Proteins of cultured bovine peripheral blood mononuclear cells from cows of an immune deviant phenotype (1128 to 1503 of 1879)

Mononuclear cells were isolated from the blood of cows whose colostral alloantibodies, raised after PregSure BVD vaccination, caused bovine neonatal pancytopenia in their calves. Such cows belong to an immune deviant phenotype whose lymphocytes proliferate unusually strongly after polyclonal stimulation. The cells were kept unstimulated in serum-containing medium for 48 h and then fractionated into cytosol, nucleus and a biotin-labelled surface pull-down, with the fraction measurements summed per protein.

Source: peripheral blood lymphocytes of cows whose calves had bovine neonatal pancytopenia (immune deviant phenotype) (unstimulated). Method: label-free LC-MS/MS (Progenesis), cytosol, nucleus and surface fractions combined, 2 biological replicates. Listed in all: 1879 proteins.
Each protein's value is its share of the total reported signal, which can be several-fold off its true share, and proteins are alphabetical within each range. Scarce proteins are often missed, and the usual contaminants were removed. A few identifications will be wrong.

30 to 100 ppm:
A0JBZ9_BOVIN; A1L5B7_BOVIN; A4FUG5_BOVIN; A5D7C8_BOVIN; A5D7Q0_BOVIN; A5D977_BOVIN; A5PK34_BOVIN; A5PKH8_BOVIN; A6QL97_BOVIN; A6QLW3_BOVIN; A6QPH6_BOVIN; A6QQN4_BOVIN; A6QR07_BOVIN; A6QR15_BOVIN; A7E3S8_BOVIN; A7MB38_BOVIN; A7MBJ8_BOVIN; A7Z055_BOVIN; A8E648_BOVIN; A8KC77_BOVIN; ACADS (EntrezGene).
ACPH_BOVIN (UniProtKB/Swiss-Prot); ACSS3 (Acyl-CoA synthetase short-chain family member 3, mitochondrial); ADK (EntrezGene); ADSS2 (Adenylosuccinate synthetase isozyme 2); AGPS (HGNC Symbol); AK2 (Adenylate kinase 2, mitochondrial); ALDH16A1 (EntrezGene); AP1M1 (AP-1 complex subunit mu-1); ARHGAP17 (HGNC Symbol); ARMC10 (HGNC Symbol); ARRB2 (HGNC Symbol); ASGL1_BOVIN (UniProtKB/Swiss-Prot); B0JYL6_BOVIN; B0JYP5_BOVIN; B2M0T2_BOVIN; BCLAF1 (EntrezGene); BRX1_BOVIN (UniProtKB/Swiss-Prot); BUD31_BOVIN (UniProtKB/Swiss-Prot); BZW1 (HGNC Symbol); C19orf70 (HGNC Symbol); C4A (EntrezGene).
CAPRIN1 (Caprin-1); CASP6 (EntrezGene); CBX3 (EntrezGene); CD163L1 (EntrezGene); CD180 (EntrezGene); CD19 (HGNC Symbol); CD22 (HGNC Symbol); CD3E_BOVIN (UniProtKB/Swiss-Prot); CHID1 (Chitinase domain-containing protein 1); CKM (Creatine kinase M-type); CLPP_BOVIN (UniProtKB/Swiss-Prot); CPSF6 (EntrezGene); CRNKL1 (HGNC Symbol); CWF19L1 (HGNC Symbol); CXorf38 (HGNC Symbol); DBNL_BOVIN (UniProtKB/Swiss-Prot); DDI2 (HGNC Symbol); DENND4C (HGNC Symbol); DERA (Deoxyribose-phosphate aldolase); DIS3 (HGNC Symbol); DJB11_BOVIN (UniProtKB/Swiss-Prot).
DNAJA1 (DnaJ homolog subfamily A member 1); DNM1L (Dynamin-1-like protein); DNMT1_BOVIN (UniProtKB/Swiss-Prot); E1B794_BOVIN; E1BDP3_BOVIN; E1BJD2_BOVIN; E1BKZ1_BOVIN; EFHD2/EFHD1 (EF-hand domain-containing protein D2); EIF3H_BOVIN (UniProtKB/Swiss-Prot); ELOC_BOVIN (UniProtKB/Swiss-Prot); EML2 (HGNC Symbol); ENPP1 (HGNC Symbol); ENSBTAP00000003434; ENSBTAP00000011040; ENSBTAP00000019081; ENSBTAP00000020608; ENSBTAP00000049149; ENSBTAP00000052397; ENSBTAP00000056185; EPB42 (Protein 4.2); ETFD_BOVIN (UniProtKB/Swiss-Prot).
F11R (Junctional adhesion molecule A); F1MLK0_BOVIN; F1MN74_BOVIN; F1MSF1_BOVIN; F1MY01_BOVIN; F1MYE8_BOVIN; F1N7J2_BOVIN; F2Z4J5_BOVIN; FAM129B (HGNC Symbol); FAM98B (HGNC Symbol); FLOT2_BOVIN (UniProtKB/Swiss-Prot); FUBP1 (EntrezGene); FUND2_BOVIN (UniProtKB/Swiss-Prot); GALK1 (EntrezGene); GBA (EntrezGene); GFPT1 (EntrezGene); GLRX3 (EntrezGene); GMPS (HGNC Symbol); GNA13 (HGNC Symbol); GNPI1_BOVIN (UniProtKB/Swiss-Prot); GOT1 (Aspartate aminotransferase, cytoplasmic).
GYS1_BOVIN (UniProtKB/Swiss-Prot); HDAC1 (Histone deacetylase 1); HIBADH (3-hydroxyisobutyrate dehydrogenase, mitochondrial); HIBCH (HGNC Symbol); HSDL2_BOVIN (UniProtKB/Swiss-Prot); HUWE1 (EntrezGene); IL16_BOVIN (UniProtKB/Swiss-Prot); INPP1 (Inositol polyphosphate 1-phosphatase); INPP5B (HGNC Symbol); ISG15 (Ubiquitin-like protein ISG15); ISG20 (HGNC Symbol); ITGA2 (EntrezGene); IVD_BOVIN (UniProtKB/Swiss-Prot); JUP (Junction plakoglobin); KAPCB_BOVIN (UniProtKB/Swiss-Prot); KLRG1 (HGNC Symbol); L1CAM (HGNC Symbol); LACTB_BOVIN (UniProtKB/Swiss-Prot); LIPA (EntrezGene); LOC509513 (EntrezGene); LUC7L3 (Luc7-like protein 3).
LYPA1_BOVIN (UniProtKB/Swiss-Prot); M2OM_BOVIN (UniProtKB/Swiss-Prot); MMP9 (Matrix metalloproteinase-9); MOB1B (HGNC Symbol); MOGS (HGNC Symbol); MRTO4 (mRNA turnover protein 4 homolog); MSH2_BOVIN (UniProtKB/Swiss-Prot); MTCH2 (Mitochondrial carrier homolog 2); MYO18A (HGNC Symbol); NASP_BOVIN (UniProtKB/Swiss-Prot); NAT10 (EntrezGene); NCKAP1L (EntrezGene); NDUC2_BOVIN (UniProtKB/Swiss-Prot); NFATC2 (HGNC Symbol); NPLOC4 (HGNC Symbol); NUB1_BOVIN (UniProtKB/Swiss-Prot); NUDC_BOVIN (UniProtKB/Swiss-Prot); NXF1_BOVIN (UniProtKB/Swiss-Prot); OARD1 (ADP-ribose glycohydrolase OARD1); OPA1 (HGNC Symbol); OSGEP (tRNA N6-adenosine threonylcarbamoyltransferase).
OSTF1 (Osteoclast-stimulating factor 1); PA1B3_BOVIN (UniProtKB/Swiss-Prot); PABPN1 (Polyadenylate-binding protein 2); PGAM5 (HGNC Symbol); PGLYRP1 (Peptidoglycan recognition protein 1); PLCG1 (EntrezGene); PLD4 (HGNC Symbol); PLIN2 (EntrezGene); PML (HGNC Symbol); PPM1A_BOVIN (UniProtKB/Swiss-Prot); PPM1G (Protein phosphatase 1G); PPP1CB (Serine/threonine-protein phosphatase PP1-beta catalytic subunit); PRDX4 (Peroxiredoxin-4); PREB (EntrezGene); PRMT5 (EntrezGene); PSA1_BOVIN (UniProtKB/Swiss-Prot); PSMA2 (Proteasome subunit alpha type-2); PSMB10 (Proteasome subunit beta type-10); PSMB9 (Proteasome subunit beta type-9); PTGR2 (Prostaglandin reductase 2); PTRH2 (Peptidyl-tRNA hydrolase 2, mitochondrial).
PURA (HGNC Symbol); PYCARD (EntrezGene); Q08DG9_BOVIN; Q08DN5_BOVIN; Q0VD16_BOVIN; Q17QI3_BOVIN; Q1JQ95_BOVIN; Q1LZC3_BOVIN; Q1LZF6_BOVIN; Q24K14_BOVIN; Q29630_BOVIN; Q29RN2_BOVIN; Q2KIQ7_BOVIN; Q2KIZ2_BOVIN; Q2KJ45_BOVIN; Q3MHE6_BOVIN; Q3MHM0_BOVIN; Q3T0G3_BOVIN; Q3T0J4_BOVIN; Q3T0S7_BOVIN; Q3T119_BOVIN.
Q5KTP6_BOVIN; Q6XZP8_BOVIN; QARS1 (Glutamine--tRNA ligase); RAE1 (mRNA export factor); RANGAP1 (EntrezGene); RBM14 (EntrezGene); RBM3 (HGNC Symbol); RIDA (2-iminobutanoate/2-iminopropanoate deaminase); RL26_BOVIN (UniProtKB/Swiss-Prot); RPF2 (EntrezGene); RPL9 (Large ribosomal subunit protein uL6); RPS3A (Small ribosomal subunit protein eS1); RRBP1 (HGNC Symbol); RS27A_BOVIN (UniProtKB/Swiss-Prot); SC23A_BOVIN (UniProtKB/Swiss-Prot); SDHC (Succinate dehydrogenase cytochrome b560 subunit, mitochondrial); SEC24C (HGNC Symbol); SEL1L (HGNC Symbol); SF3B2 (EntrezGene); SIN3A (HGNC Symbol); SLAMF6 (HGNC Symbol).
SLC1A5 (Neutral amino acid transporter B(0)); SMARCB1 (SWI/SNF-related matrix-associated actin-dependent regulator of chromatin subfamily B member 1); SNRPD3 (EntrezGene); SP110 (HGNC Symbol); SPA31_BOVIN (UniProtKB/Swiss-Prot); SPCS2 (HGNC Symbol); SPTBN2 (HGNC Symbol); SPTLC1 (Serine palmitoyltransferase 1); SRP54 (Signal recognition particle subunit SRP54); SRP72 (HGNC Symbol); SRPRA (Signal recognition particle receptor subunit alpha); STAT5A (EntrezGene); STRAP (Serine-threonine kinase receptor-associated protein); SUPT6H (HGNC Symbol); TCERG1 (HGNC Symbol); THOC5 (EntrezGene); TM9S4_BOVIN (UniProtKB/Swiss-Prot); TMED5 (Transmembrane emp24 domain-containing protein 5); TMED9 (Transmembrane emp24 domain-containing protein 9); TMX1 (Thioredoxin-related transmembrane protein 1); TOMM22 (Mitochondrial import receptor subunit TOM22 homolog).
TOMM40 (Mitochondrial import receptor subunit TOM40 homolog); TSN_BOVIN (UniProtKB/Swiss-Prot); TXNDC5 (HGNC Symbol); U2SURP (HGNC Symbol); UBE2K_BOVIN (UniProtKB/Swiss-Prot); USP14 (Ubiquitin carboxyl-terminal hydrolase 14); VAPA (Vesicle-associated membrane protein-associated protein A); VAS1_BOVIN (UniProtKB/Swiss-Prot); VASP (Vasodilator-stimulated phosphoprotein); VPS29_BOVIN (UniProtKB/Swiss-Prot); WDR12_BOVIN (UniProtKB/Swiss-Prot); XAB2 (EntrezGene); XPC (HGNC Symbol); YTHDF2 (YTH domain-containing family protein 2).

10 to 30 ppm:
A2MG_BOVIN (UniProtKB/Swiss-Prot); A3KMW2_BOVIN; A3KN48_BOVIN; A4FUE3_BOVIN; A4IFQ5_BOVIN; A4IFU4_BOVIN; A5D7R9_BOVIN; A5PJF5_BOVIN; A5PJR9_BOVIN; A6H6Z8_BOVIN; A6H709_BOVIN; A6H7B7_BOVIN; A6QNP1_BOVIN.
A6QPH2_BOVIN; A6QPT4_BOVIN; A6QQ36_BOVIN; ABR (Active breakpoint cluster region-related protein); ADT2_BOVIN (UniProtKB/Swiss-Prot); AIMP2 (Aminoacyl tRNA synthase complex-interacting multifunctional protein 2); AK3 (GTP:AMP phosphotransferase AK3, mitochondrial); AMIGO3 (EntrezGene); AP2B1 (AP-2 complex subunit beta); APOBR (HGNC Symbol); ATG3 (Ubiquitin-like-conjugating enzyme ATG3); ATP5PD (ATP synthase peripheral stalk subunit d, mitochondrial); C1JZ67_BOVIN.
CA2 (EntrezGene); CDK1 (Cyclin-dependent kinase 1); CENPV (HGNC Symbol); CFAP20 (Cilia- and flagella-associated protein 20); CKAP5 (HGNC Symbol); CNOT1 (HGNC Symbol); CPSF7 (HGNC Symbol); CSDE1 (EntrezGene); CYB5R1 (NADH-cytochrome b5 reductase 1); DDX47 (Probable ATP-dependent RNA helicase DDX47); DNAJC13 (EntrezGene); DRG2_BOVIN (UniProtKB/Swiss-Prot); E1BIN9_BOVIN.
E1BM93_BOVIN; ENSBTAP00000006437; ENSBTAP00000025891; ENSBTAP00000028337; ENSBTAP00000051181; ENSBTAP00000051276; EPB41 (EntrezGene); ETFB_BOVIN (UniProtKB/Swiss-Prot); EXOS2_BOVIN (UniProtKB/Swiss-Prot); F1MB84_BOVIN; F1MGC0_BOVIN; F1MS25_BOVIN; F1N719_BOVIN.
F1N7X3_BOVIN; FA49A_BOVIN (UniProtKB/Swiss-Prot); FCGR2_BOVIN (UniProtKB/Swiss-Prot); G3BP1 (Ras GTPase-activating protein-binding protein 1); GSTM1_BOVIN (UniProtKB/Swiss-Prot); GTF2B (EntrezGene); GTF2I (General transcription factor II-I); HSD17B8 (EntrezGene); HSP90AB1 (EntrezGene); ILK (Scaffold protein ILK); IMPA1_BOVIN (UniProtKB/Swiss-Prot); ISOC1_BOVIN (UniProtKB/Swiss-Prot); KIAA0090 (HGNC Symbol).
KIAA0368 (HGNC Symbol); KRR1 (KRR1 small subunit processome component homolog); LRCH4 (EntrezGene); MYO1C (Unconventional myosin-Ic); NDUA4_BOVIN (UniProtKB/Swiss-Prot); NDUA8_BOVIN (UniProtKB/Swiss-Prot); NIPSNAP3A (EntrezGene); NME1-2 (Nucleoside diphosphate kinase A 2); NMRL1_BOVIN (UniProtKB/Swiss-Prot); NPEPL1 (EntrezGene); PACS1 (EntrezGene); PLEK (HGNC Symbol); PPIH_BOVIN (UniProtKB/Swiss-Prot).
PPP1CC (Serine/threonine-protein phosphatase PP1-gamma catalytic subunit); PPP1R7 (Protein phosphatase 1 regulatory subunit 7); PPP3CA (Protein phosphatase 3 catalytic subunit alpha); PRPF31 (HGNC Symbol); PRPSAP2 (Phosphoribosyl pyrophosphate synthase-associated protein 2); PSMG2 (Proteasome assembly chaperone 2); PTPRJ (HGNC Symbol); PYCR2 (Pyrroline-5-carboxylate reductase 2); Q0P5M6_BOVIN; Q0V8A9_BOVIN; Q0V8L0_BOVIN; Q0VCH9_BOVIN; Q148I4_BOVIN.
Q17QH1_BOVIN; Q17QL5_BOVIN; Q1JPB7_BOVIN; Q1RML5_BOVIN; Q1RML6_BOVIN; Q2KJ55_BOVIN; Q3MHF0_BOVIN; Q3SYW3_BOVIN; Q3T0D2_BOVIN; Q3T156_BOVIN; Q3ZBY4_BOVIN; Q3ZC44_BOVIN; Q5E952_BOVIN.
Q7M3H9_BOVIN; Q9MZT0_BOVIN; RAB35 (EntrezGene); SACM1L (Phosphatidylinositol-3-phosphatase SAC1); SAR1B (Small COPII coat GTPase SAR1B); SCFD1 (HGNC Symbol); SEC23IP (HGNC Symbol); SERB_BOVIN (UniProtKB/Swiss-Prot); SF3B5_BOVIN (UniProtKB/Swiss-Prot); SLK (HGNC Symbol); SON (EntrezGene); SRPK1 (HGNC Symbol); STAT5B (EntrezGene).
STRN (HGNC Symbol); STT3A_BOVIN (UniProtKB/Swiss-Prot); SYMPK (HGNC Symbol); TBB2B_BOVIN (UniProtKB/Swiss-Prot); TBL1XR1 (HGNC Symbol); THRAP3 (HGNC Symbol); THUM1_BOVIN (UniProtKB/Swiss-Prot); TNFAIP2 (HGNC Symbol); TNPO1 (Transportin-1); TXNRD2 (Thioredoxin reductase 2, mitochondrial); UBP10_BOVIN (UniProtKB/Swiss-Prot); VAMP8 (Vesicle-associated membrane protein 8); VPS4B (Vacuolar protein sorting-associated protein 4B).
WBS22_BOVIN (UniProtKB/Swiss-Prot).